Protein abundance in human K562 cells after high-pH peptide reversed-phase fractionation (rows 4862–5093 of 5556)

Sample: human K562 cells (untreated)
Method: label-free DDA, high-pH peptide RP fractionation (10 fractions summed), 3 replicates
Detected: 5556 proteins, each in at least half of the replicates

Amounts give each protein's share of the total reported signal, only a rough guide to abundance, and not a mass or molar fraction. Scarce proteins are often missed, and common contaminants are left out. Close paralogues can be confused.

rank	gene	protein_id	name	abundance (ppm)
4862	CFAP20	Q9Y6A4	Cilia- and flagella-associated protein 20	4.3
4863	AMOTL1	Q8IY63	Angiomotin-like protein 1	4.3
4864	SLC35F2	Q8IXU6	Solute carrier family 35 member F2	4.3
4865	GSTZ1	O43708	Maleylacetoacetate isomerase	4.2
4866	SEC61G	P60059	Protein transport protein Sec61 subunit gamma	4.2
4867	HERC2P3	Q9BVR0	Putative HERC2-like protein 3	4.2
4868	PKN2	Q16513	Serine/threonine-protein kinase N2	4.2
4869	TAF8	Q7Z7C8	Transcription initiation factor TFIID subunit 8	4.2
4870	PCGF6	Q9BYE7	Polycomb group RING finger protein 6	4.2
4871	ZC3H8	Q8N5P1	Zinc finger CCCH domain-containing protein 8	4.2
4872	MED19	A0JLT2	Mediator of RNA polymerase II transcription subunit 19	4.2
4873	PPP3CC	P48454	Serine/threonine-protein phosphatase 2B catalytic subunit gamma isoform	4.2
4874	C2orf88	Q9BSF0	Small membrane A-kinase anchor protein	4.2
4875	OFD1	O75665	Centriole and centriolar satellite protein OFD1	4.2
4876	CCDC138	Q96M89	Coiled-coil domain-containing protein 138	4.2
4877	NDEL1	Q9GZM8	Nuclear distribution protein nudE-like 1	4.2
4878	TGOLN2	O43493	Trans-Golgi network integral membrane protein 2	4.2
4879	DHRS4	Q9BTZ2	Dehydrogenase/reductase SDR family member 4	4.1
4880	CTCFL	Q8NI51	Transcriptional repressor CTCFL	4.1
4881	TNRC6A	Q8NDV7	Trinucleotide repeat-containing gene 6A protein	4.1
4882	NFX1	Q12986	Transcriptional repressor NF-X1	4.1
4883	RPUSD4	Q96CM3	Pseudouridylate synthase RPUSD4, mitochondrial	4.1
4884	ADGRE5	P48960	Adhesion G protein-coupled receptor E5	4.1
4885	GOLPH3	Q9H4A6	Golgi phosphoprotein 3	4.1
4886	NFATC2	Q13469	Nuclear factor of activated T-cells, cytoplasmic 2	4.1
4887	RALBP1	Q15311	RalA-binding protein 1	4.1
4888	TRAF4	Q9BUZ4	TNF receptor-associated factor 4	4.1
4889	WASHC2A	Q641Q2	WASH complex subunit 2A	4.1
4890	ANAPC13	Q9BS18	Anaphase-promoting complex subunit 13	4
4891	TRABD	Q9H4I3	TraB domain-containing protein	4
4892	APOL2	Q9BQE5	Apolipoprotein L2	4
4893	ZNF526	Q8TF50	Zinc finger protein 526	4
4894	PRR3	P79522	Proline-rich protein 3	4
4895	GPX3	P22352	Glutathione peroxidase 3	4
4896	WDCP	Q9H6R7	WD repeat and coiled-coil-containing protein	4
4897	UBXN6	Q9BZV1	UBX domain-containing protein 6	4
4898	BNIP1	Q12981	Vesicle transport protein SEC20	4
4899	ATP6AP2	O75787	Renin receptor	4
4900	KAT5	Q92993	Histone acetyltransferase KAT5	4
4901	NFATC1	O95644	Nuclear factor of activated T-cells, cytoplasmic 1	4
4902	ERMAP	Q96PL5	Erythroid membrane-associated protein	4
4903	STX10	O60499	Syntaxin-10	3.9
4904	THAP11	Q96EK4	THAP domain-containing protein 11	3.9
4905	THEM4	Q5T1C6	Acyl-coenzyme A thioesterase THEM4	3.9
4906	BCKDHB	P21953	2-oxoisovalerate dehydrogenase subunit beta, mitochondrial	3.9
4907	TENT4B	Q8NDF8	Terminal nucleotidyltransferase 4B	3.9
4908	RANBP10	Q6VN20	Ran-binding protein 10	3.9
4909	VTI1A	Q96AJ9	Vesicle transport through interaction with t-SNAREs homolog 1A	3.9
4910	GAN	Q9H2C0	Gigaxonin	3.9
4911	SPOP	O43791	Speckle-type POZ protein	3.9
4912	MBD1	Q9UIS9	Methyl-CpG-binding domain protein 1	3.9
4913	GOLGA1	Q92805	Golgin subfamily A member 1	3.9
4914	TLK2	Q86UE8	Serine/threonine-protein kinase tousled-like 2	3.9
4915	CCNY	Q8ND76	Cyclin-Y	3.9
4916	VTI1B	Q9UEU0	Vesicle transport through interaction with t-SNAREs homolog 1B	3.9
4917	KDM8	Q8N371	Bifunctional peptidase and arginyl-hydroxylase JMJD5	3.9
4918	DNAJB12	Q9NXW2	DnaJ homolog subfamily B member 12	3.9
4919	ZFYVE16	Q7Z3T8	Zinc finger FYVE domain-containing protein 16	3.9
4920	VKORC1L1	Q8N0U8	Vitamin K epoxide reductase complex subunit 1-like protein 1	3.9
4921	EPHX1	P07099	Epoxide hydrolase 1	3.9
4922	TSTD2	Q5T7W7	Thiosulfate sulfurtransferase/rhodanese-like domain-containing protein 2	3.9
4923	ORC1	Q13415	Origin recognition complex subunit 1	3.8
4924	TMED8	Q6PL24	Protein TMED8	3.8
4925	AFTPH	Q6ULP2	Aftiphilin	3.8
4926	ACTR8	Q9H981	Actin-related protein 8	3.8
4927	HSD17B12	Q53GQ0	Very-long-chain 3-oxoacyl-CoA reductase	3.8
4928	PAN3	Q58A45	PAN2-PAN3 deadenylation complex subunit PAN3	3.8
4929	SMG7	Q92540	Nonsense-mediated mRNA decay factor SMG7	3.8
4930	AP5Z1	O43299	AP-5 complex subunit zeta-1	3.8
4931	MAD2L2	Q9UI95	Mitotic spindle assembly checkpoint protein MAD2B	3.8
4932	CRADD	P78560	Death domain-containing protein CRADD	3.8
4933	PTOV1	Q86YD1	Prostate tumor-overexpressed gene 1 protein	3.8
4934	COA1	Q9GZY4	Cytochrome c oxidase assembly factor 1 homolog	3.8
4935	TASOR2	Q5VWN6	Protein TASOR 2	3.8
4936	CAMKK1	Q8N5S9	Calcium/calmodulin-dependent protein kinase kinase 1	3.8
4937	LMBRD2	Q68DH5	G-protein coupled receptor-associated protein LMBRD2	3.8
4938	TATDN3	Q17R31	Deoxyribonuclease TATDN3	3.7
4939	RNF14	Q9UBS8	E3 ubiquitin-protein ligase RNF14	3.7
4940	YPEL5	P62699	Protein yippee-like 5	3.7
4941	DHCR24	Q15392	Delta(24)-sterol reductase	3.7
4942	MZT2A	Q6P582	Mitotic-spindle organizing protein 2A	3.7
4943	ITPKA	P23677	Inositol-trisphosphate 3-kinase A	3.7
4944	MICAL3	Q7RTP6	[F-actin]-monooxygenase MICAL3	3.7
4945	ROR2	Q01974	Tyrosine-protein kinase transmembrane receptor ROR2	3.7
4946	FBXO11	Q86XK2	F-box only protein 11	3.7
4947	ANKRD11	Q6UB99	Ankyrin repeat domain-containing protein 11	3.7
4948	NT5C3B	Q969T7	7-methylguanosine phosphate-specific 5'-nucleotidase	3.7
4949	Mgu	P10746	Uroporphyrinogen-III synthase	3.7
4950	COMMD4	Q9H0A8	COMM domain-containing protein 4	3.6
4951	CLK3	P49761	Dual specificity protein kinase CLK3	3.6
4952	SLC12A4	Q9UP95	Solute carrier family 12 member 4	3.6
4953	SEC11A	P67812	Signal peptidase complex catalytic subunit SEC11A	3.6
4954	ACTR1B	P42025	Beta-centractin	3.6
4955	MBLAC2	Q68D91	Acyl-coenzyme A thioesterase MBLAC2	3.6
4956	SNX4	O95219	Sorting nexin-4	3.6
4957	EGLN1	Q9GZT9	Egl nine homolog 1	3.6
4958	PDSS2	Q86YH6	All trans-polyprenyl-diphosphate synthase PDSS2	3.6
4959	NEBL	O76041	Nebulette	3.5
4960	ACAD10	Q6JQN1	Acyl-CoA dehydrogenase family member 10	3.5
4961	GULP1	Q9UBP9	PTB domain-containing engulfment adapter protein 1	3.5
4962	NABP2	Q9BQ15	SOSS complex subunit B1	3.5
4963	RBMX2	Q9Y388	RNA-binding motif protein, X-linked 2	3.5
4964	CALCOCO2	Q13137	Calcium-binding and coiled-coil domain-containing protein 2	3.5
4965	NCOA7	Q8NI08	Nuclear receptor coactivator 7	3.5
4966	DHX35	Q9H5Z1	Probable ATP-dependent RNA helicase DHX35	3.5
4967	ING3	Q9NXR8	Inhibitor of growth protein 3	3.5
4968	RAD17	O75943	Cell cycle checkpoint protein RAD17	3.5
4969	DNAJC1	Q96KC8	DnaJ homolog subfamily C member 1	3.5
4970	NPC1	O15118	NPC intracellular cholesterol transporter 1	3.5
4971	FOXJ3	Q9UPW0	Forkhead box protein J3	3.5
4972	VARS2	Q5ST30	Valine--tRNA ligase, mitochondrial	3.5
4973	MEF2C	Q06413	Myocyte-specific enhancer factor 2C	3.4
4974	HTT	P42858	Huntingtin	3.4
4975	POM121C	A8CG34	Nuclear envelope pore membrane protein POM 121C	3.4
4976	RCOR3	Q9P2K3	REST corepressor 3	3.4
4977	ANTXR2	P58335	Anthrax toxin receptor 2	3.4
4978	MARF1	Q9Y4F3	Meiosis regulator and mRNA stability factor 1	3.4
4979	DESI2	Q9BSY9	Deubiquitinase DESI2	3.4
4980	OBI1	Q5W0B1	ORC ubiquitin ligase 1	3.4
4981	WIPF2	Q8TF74	WAS/WASL-interacting protein family member 2	3.4
4982	CASTOR2	A6NHX0	Cytosolic arginine sensor for mTORC1 subunit 2	3.4
4983	ZEB2	O60315	Zinc finger E-box-binding homeobox 2	3.4
4984	TANK	Q92844	TRAF family member-associated NF-kappa-B activator	3.4
4985	KMT5A	Q9NQR1	N-lysine methyltransferase KMT5A	3.4
4986	CA1	P00915	Carbonic anhydrase 1	3.4
4987	HS1BP3	Q53T59	HCLS1-binding protein 3	3.4
4988	CINP	Q9BW66	Cyclin-dependent kinase 2-interacting protein	3.4
4989	SGTB	Q96EQ0	Small glutamine-rich tetratricopeptide repeat-containing protein beta	3.4
4990	ITSN1	Q15811	Intersectin-1	3.4
4991	NFKBIE	O00221	NF-kappa-B inhibitor epsilon	3.4
4992	NCSTN	Q92542	Nicastrin	3.4
4993	ALKBH1	Q13686	Nucleic acid dioxygenase ALKBH1	3.4
4994	COX11	Q9Y6N1	Cytochrome c oxidase assembly protein COX11, mitochondrial	3.4
4995	NCOA3	Q9Y6Q9	Nuclear receptor coactivator 3	3.4
4996	TDP1	Q9NUW8	Tyrosyl-DNA phosphodiesterase 1	3.4
4997	LMO2	P25791	Rhombotin-2	3.3
4998	TFR2	Q9UP52	Transferrin receptor protein 2	3.3
4999	ITSN2	Q9NZM3	Intersectin-2	3.3
5000	PHLDB1	Q86UU1	Pleckstrin homology-like domain family B member 1	3.3
5001	USP32	Q8NFA0	Ubiquitin carboxyl-terminal hydrolase 32	3.3
5002	SKIL	P12757	Ski-like protein	3.3
5003	GYPA	P02724	Glycophorin-A	3.2
5004	PTGR3	Q8N4Q0	Prostaglandin reductase 3	3.2
5005	PIK3CA	P42336	Phosphatidylinositol 4,5-bisphosphate 3-kinase catalytic subunit alpha isoform	3.2
5006	RNF10	Q8N5U6	E3 ubiquitin-protein ligase RNF10	3.2
5007	BLOC1S6	Q9UL45	Biogenesis of lysosome-related organelles complex 1 subunit 6	3.2
5008	PRKX	P51817	cAMP-dependent protein kinase catalytic subunit PRKX	3.2
5009	AEBP2	Q6ZN18	Zinc finger protein AEBP2	3.2
5010	ACP2	P11117	Lysosomal acid phosphatase	3.2
5011	CXXC1	Q9P0U4	CXXC-type zinc finger protein 1	3.2
5012	GSKIP	Q9P0R6	GSK3B-interacting protein	3.2
5013	RAB3C	Q96E17	Ras-related protein Rab-3C	3.2
5014	CENPO	Q9BU64	Centromere protein O	3.2
5015	DSN1	Q9H410	Kinetochore-associated protein DSN1 homolog	3.2
5016	POGLUT2	Q6UW63	Protein O-glucosyltransferase 2	3.2
5017	DGKZ	Q13574	Diacylglycerol kinase zeta	3.2
5018	CHIC2	Q9UKJ5	Cysteine-rich hydrophobic domain-containing protein 2	3.1
5019	BOLA3	Q53S33	BolA-like protein 3	3.1
5020	CRCP	O75575	DNA-directed RNA polymerase III subunit RPC9	3.1
5021	MIB1	Q86YT6	E3 ubiquitin-protein ligase MIB1	3.1
5022	OSBPL11	Q9BXB4	Oxysterol-binding protein-related protein 11	3.1
5023	MAPK9	P45984	Mitogen-activated protein kinase 9	3.1
5024	FBRSL1	Q9HCM7	Fibrosin-1-like protein	3.1
5025	NUDT8	Q8WV74	Mitochondrial coenzyme A diphosphatase NUDT8	3.1
5026	VWDE	Q8N2E2	von Willebrand factor D and EGF domain-containing protein	3.1
5027	TTF1	Q15361	Transcription termination factor 1	3.1
5028	C9orf40	Q8IXQ3	Uncharacterized protein C9orf40	3.1
5029	STAT6	P42226	Signal transducer and activator of transcription 6	3.1
5030	OGFOD2	Q6N063	2-oxoglutarate and iron-dependent oxygenase domain-containing protein 2	3.1
5031	CACTIN	Q8WUQ7	Splicing factor Cactin	3.1
5032	NDUFA3	O95167	NADH dehydrogenase [ubiquinone] 1 alpha subcomplex subunit 3	3.1
5033	PIK3R1	P27986	Phosphatidylinositol 3-kinase regulatory subunit alpha	3.1
5034	SNRNP48	Q6IEG0	U11/U12 small nuclear ribonucleoprotein 48 kDa protein	3.1
5035	IP6K1	Q92551	Inositol hexakisphosphate kinase 1	3.1
5036	PARL	Q9H300	Presenilin-associated rhomboid-like protein, mitochondrial	3
5037	AGFG2	O95081	Arf-GAP domain and FG repeat-containing protein 2	3
5038	OSBPL6	Q9BZF3	Oxysterol-binding protein-related protein 6	3
5039	STARD3	Q14849	StAR-related lipid transfer protein 3	3
5040	UAP1L1	Q3KQV9	UDP-N-acetylhexosamine pyrophosphorylase-like protein 1	3
5041	RILPL1	Q5EBL4	RILP-like protein 1	3
5042	PLXNB2	O15031	Plexin-B2	3
5043	FAM3A	P98173	Protein FAM3A	3
5044	SMIM1	B2RUZ4	Small integral membrane protein 1	3
5045	ZC3H12A	Q5D1E8	Endoribonuclease ZC3H12A	3
5046	RAD51D	O75771	DNA repair protein RAD51 homolog 4	2.9
5047	NAT1	P18440	Arylamine N-acetyltransferase 1	2.9
5048	EPN2	O95208	Epsin-2	2.9
5049	ANKRD16	Q6P6B7	Ankyrin repeat domain-containing protein 16	2.9
5050	GGNBP2	Q9H3C7	Gametogenetin-binding protein 2	2.9
5051	NAA40	Q86UY6	N-alpha-acetyltransferase 40	2.9
5052	MBTD1	Q05BQ5	MBT domain-containing protein 1	2.9
5053	KCTD15	Q96SI1	BTB/POZ domain-containing protein KCTD15	2.9
5054	SENP2	Q9HC62	Sentrin-specific protease 2	2.9
5055	PPM1H	Q9ULR3	Protein phosphatase 1H	2.9
5056	MOGS	Q13724	Mannosyl-oligosaccharide glucosidase	2.9
5057	PIAS2	O75928	E3 SUMO-protein ligase PIAS2	2.9
5058	SLC25A25	Q6KCM7	Mitochondrial adenyl nucleotide antiporter SLC25A25	2.9
5059	SRXN1	Q9BYN0	Sulfiredoxin-1	2.9
5060	SCNM1	Q9BWG6	Sodium channel modifier 1	2.9
5061	NRDE2	Q9H7Z3	Nuclear exosome regulator NRDE2	2.9
5062	PRDM10	Q9NQV6	PR domain zinc finger protein 10	2.9
5063	EMC7	Q9NPA0	Endoplasmic reticulum membrane protein complex subunit 7	2.9
5064	C2CD5	Q86YS7	C2 domain-containing protein 5	2.9
5065	MITD1	Q8WV92	MIT domain-containing protein 1	2.9
5066	DONSON	Q9NYP3	Protein downstream neighbor of Son	2.9
5067	NECAP1	Q8NC96	Adaptin ear-binding coat-associated protein 1	2.9
5068	MAPDA	Q6DHV7	N6-Methyl-AMP deaminase	2.8
5069	HEBP1	Q9NRV9	Heme-binding protein 1	2.8
5070	MPRIP	Q6WCQ1	Myosin phosphatase Rho-interacting protein	2.8
5071	PANK2	Q9BZ23	Pantothenate kinase 2, mitochondrial	2.8
5072	APOE	P02649	Apolipoprotein E	2.8
5073	JUN	P05412	Transcription factor Jun	2.8
5074	ZNF768	Q9H5H4	Zinc finger protein 768	2.8
5075	MTERF2	Q49AM1	Transcription termination factor 2, mitochondrial	2.8
5076	FUNDC1	Q8IVP5	FUN14 domain-containing protein 1	2.8
5077	GORASP1	Q9BQQ3	Golgi reassembly-stacking protein 1	2.8
5078	LETMD1	Q6P1Q0	LETM1 domain-containing protein 1	2.8
5079	ZNF280C	Q8ND82	Zinc finger protein 280C	2.8
5080	SUOX	P51687	Sulfite oxidase, mitochondrial	2.8
5081	ZBTB33	Q86T24	Transcriptional regulator Kaiso	2.8
5082	TNKS	O95271	Poly [ADP-ribose] polymerase tankyrase-1	2.8
5083	VPS37C	A5D8V6	Vacuolar protein sorting-associated protein 37C	2.8
5084	CAMKK2	Q96RR4	Calcium/calmodulin-dependent protein kinase kinase 2	2.7
5085	CPAP	Q9HC77	Centrosomal P4.1-associated protein	2.7
5086	MED21	Q13503	Mediator of RNA polymerase II transcription subunit 21	2.7
5087	DOK1	Q99704	Docking protein 1	2.7
5088	PARP12	Q9H0J9	Protein mono-ADP-ribosyltransferase PARP12	2.7
5089	JADE1	Q6IE81	Protein Jade-1	2.7
5090	NCOA2	Q15596	Nuclear receptor coactivator 2	2.7
5091	PHF20L1	A8MW92	PHD finger protein 20-like protein 1	2.7
5092	MORF4L2	Q15014	Mortality factor 4-like protein 2	2.7
5093	LARP1B	Q659C4	La-related protein 1B	2.7